== PXMP2, Peroxisomal membrane protein 2 in Sus scrofa [A0A286ZM41] ==

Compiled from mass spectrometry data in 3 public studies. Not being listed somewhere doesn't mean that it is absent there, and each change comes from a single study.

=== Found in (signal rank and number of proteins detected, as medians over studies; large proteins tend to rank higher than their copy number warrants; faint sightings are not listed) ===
  sperm — rank 650 of 1300 (1 study)
  liver — rank 2300 of 5600 (1 study)
  pancreas — rank 3900 of 6900 (1 study)